# PTPRG, Receptor-type tyrosine-protein phosphatase gamma in Bos taurus

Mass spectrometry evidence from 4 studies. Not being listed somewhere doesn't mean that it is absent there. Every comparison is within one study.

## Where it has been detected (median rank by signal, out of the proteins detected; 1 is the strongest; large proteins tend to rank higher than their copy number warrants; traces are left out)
vitreous humor: no. 650 of 1200 (1 study)
arcuate nucleus: no. 1700 of 4300 (1 study)
testis: no. 2000 of 4400 (1 study)
kidney: no. 3200 of 5200 (1 study)